Mus musculus Pex12 – Peroxisome assembly protein 12

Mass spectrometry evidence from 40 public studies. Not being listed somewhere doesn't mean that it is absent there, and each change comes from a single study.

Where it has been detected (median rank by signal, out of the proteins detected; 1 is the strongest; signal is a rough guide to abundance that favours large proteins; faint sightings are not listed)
  Hepa 1-6 cells | no. 670 of 7800 (1 study)
  quadriceps muscle | no. 1300 of 4000 (1 study)
  gonadal white adipocytes | no. 2300 of 7600 (1 study)
  subcutaneous adipose tissue | no. 3500 of 8700 (1 study)
  kidney tubules | no. 2900 of 6100 (2 studies, 2700 to 3200)
  visceral adipose tissue | no. 3700 of 8700 (1 study)
  liver | no. 3400 of 7300 (14 studies, middle half 3000 to 4500)
  hepatocytes | no. 3900 of 7100 (2 studies, 2800 to 5100)
  brown adipose tissue | no. 4200 of 7900 (1 study)
  kidney | no. 4300 of 7700 (4 studies, 4200 to 4600)
  BV-2 cells | no. 4400 of 8100 (1 study)
  MIN6 cells | no. 4800 of 8300 (1 study)
  embryonic fibroblasts | no. 4600 of 7600 (2 studies, 3800 to 5500)
  cortical neurons | no. 4600 of 6900 (1 study)
  pancreatic islets | no. 5300 of 8500 (2 studies, 5200 to 5300)
  cerebral cortex | no. 4900 of 7000 (1 study)
  hepatoma cells | no. 5400 of 8600 (1 study)
  primary neurons | no. 5700 of 9200 (1 study)
  brain | no. 6400 of 11000 (1 study)
  testis | no. 5900 of 8600 (1 study)

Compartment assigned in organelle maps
  mitochondrion (UniProt gives peroxisome) | liver

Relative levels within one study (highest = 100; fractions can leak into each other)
  kidney 100, liver 80, brain 41

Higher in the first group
  primary B cells from mouse lymph nodes | activated vs naive | quantified only in Activated control (n=3)
  membrane fraction of bone marrow cells from INR leukemic mice co-cultured with bone marrow endothelial cells | Compound 27 Elovl1 inhibitor (7 days) vs vehicle | 1.7-fold (n=3)
  primary CD4+ T cells from mice transduced with an empty vector | CD3/CD28 activation for 48 h vs non-stimulated, empty vector | 1.6-fold (n=4)
  kidney of C57BL/6J mice | 4 weeks vs 1 week of age | 1.9-fold (n=10)
  sorted male germ cells from mouse testis | zygotene vs leptotene spermatocytes | 1.6-fold (n=3)

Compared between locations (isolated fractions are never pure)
  Mus musculus | kidney vs brain | 2.4-fold higher (n=2)
  Mus musculus | liver vs brain | 1.9-fold higher (n=2)